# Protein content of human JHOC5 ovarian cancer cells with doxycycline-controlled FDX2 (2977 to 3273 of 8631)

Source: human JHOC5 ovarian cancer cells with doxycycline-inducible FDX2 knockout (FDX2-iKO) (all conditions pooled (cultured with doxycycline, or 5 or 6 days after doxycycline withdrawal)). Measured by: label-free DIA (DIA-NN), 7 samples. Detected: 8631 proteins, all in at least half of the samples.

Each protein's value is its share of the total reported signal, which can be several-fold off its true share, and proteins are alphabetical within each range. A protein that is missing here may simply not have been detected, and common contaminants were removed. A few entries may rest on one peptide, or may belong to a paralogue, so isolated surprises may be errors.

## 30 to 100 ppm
* AACS
* AARS2
* ABCC2
* ABHD16A
* ABR
* ACACA
* ACVR1
* AGO2
* AIDA
* AKAP8
* AMDHD2
* ANKRD17
* AP1S2
* ARFIP1
* ARHGEF1
* ARL2BP
* ARL6IP6
* ARPC1A
* ASL
* ATP6AP2
* ATP6V0C
* AXL
* B4GALT1
* BACC1
* BAG3
* BAIAP2L1
* BBX
* BNIP3L
* BUD13
* C17orf75
* C1orf122
* CA12
* CARD19
* CDC20
* CDC23
* CDH6
* CDKN2AIPNL
* CDS2
* CDV3
* CEP170
* CEP43
* CHAMP1
* CHD8
* CHMP1A
* CHMP3
* CHPF
* CLASP1
* CLCN7
* CLK4
* CLN6
* CNNM3
* COMMD2
* COMMD4
* COPS3
* CREBBP
* CTTNBP2NL
* CUL1
* DBR1
* DCTN4
* DCTN5
* DFFA
* DHODH
* DHX36
* DMD
* DNASE2
* DTX3L
* DUSP3
* EI24
* ELFN2
* ELMOD2
* ELOA
* ELP1
* ENO2
* ENOPH1
* EPHX4
* ETFA
* EXOC6B
* FBLIM1
* FBXO7
* FECH
* FTO
* GAPVD1
* GATB
* GATD3
* GDE1
* GGACT
* GGCT
* GGCX
* GLYR1
* GMDS
* GMPPB
* GNL3L
* GOLGA2
* GORAB
* GPATCH4
* GPT2
* GTF3C2
* GTF3C4
* HAGH
* HAX1
* HDAC3
* HDGFL3
* HEBP2
* HIBADH
* HIBCH
* HLTF
* HMBS
* HMGN5
* HOOK1
* HRAS
* IMPA1
* IQGAP3
* ISG20L2
* ITGB3
* JPH1
* KIDINS220
* KIF11
* KIF23
* KIF2A
* KIRREL1
* KNOP1
* KYAT3
* LLPH
* LRRC57
* MBD2
* MED15
* MED18
* MED27
* MFAP1
* MINPP1
* MKRN2
* MLH1
* MOV10
* MPG
* MPHOSPH6
* MRPL2
* MRS2
* MTHFS
* MTIF2
* MTMR1
* MVK
* MYO18A
* NAA35
* NCK2
* NDUFA11
* NDUFA12
* NEDD4
* NEK7
* NF2
* NFATC2IP
* NFYC
* NGDN
* NHLRC2
* NIF3L1
* NIPSNAP3A
* NIT1
* NR1H2
* NSL1
* NUDCD2
* NVL
* OAS1
* ORC4
* OSBPL11
* OSGEP
* PARD6B
* PARP4
* PATL1
* PCID2
* PDE4DIP
* PDK1
* PDLIM5
* PERP
* PFDN5
* PFKL
* PHACTR4
* PHAX
* PHYH
* PIGU
* PIK3C3
* PIN1
* PKN1
* PLBD2
* PLGRKT
* PLOD1
* PLOD2
* PLSCR1
* PODXL
* POLD1
* POLR1B
* PPFIA1
* PPIP5K2
* PPME1
* PPOX
* PPP3CA
* PRCP
* PRIM2
* PRKAA1
* PRKAR2B
* PRKD2
* PRP4K
* PRPF38A
* PXN
* QPCTL
* RAB11FIP1
* RBBP9
* RBM42
* RCC1L
* RCOR3
* RELA
* RIC8A
* RMDN3
* RNF19B
* RNF20
* RNF214
* RPF1
* SCO2
* SCYL1
* SEL1L
* SENP3
* SEPTIN6
* SH3BP4
* SH3GLB1
* SHC1
* SLC12A4
* SLC15A4
* SLC25A10
* SLC25A17
* SLC37A4
* SLC49A4
* SLC4A1AP
* SLTM
* SMARCD1
* SOWAHC
* SPON1
* SPOUT1
* SPP1
* SRFBP1
* SRP19
* STK10
* STK39
* STN1
* TAF9B
* TANK
* TAP1
* TAPBPL
* TARS2
* TBC1D13
* TCEAL4
* TDRKH
* TERF2
* THUMPD1
* TIMMDC1
* TJAP1
* TMA16
* TMCO4
* TMED3
* TMEM30A
* TMEM97
* TOE1
* TOPBP1
* TOR1AIP2
* TOR4A
* TP53RK
* TPRKB
* TRAM2
* TRAPPC3
* TRDMT1
* TRIM11
* TRIM27
* TRIM33
* TRRAP
* TSR2
* TVP23B
* TXNDC11
* UACA
* UBA3
* UBE2S
* UBTD2
* UTRN
* VKORC1
* VKORC1L1
* VMA12
* VPS33A
* VPS4B
* WASHC4
* WDR44
* WDR45B
* WDR46
* WDR47
* WFS1
* WRAP73
* XRCC4
* YIPF5
* YTHDC1
* ZC3H18
* ZNF622
* ZNHIT6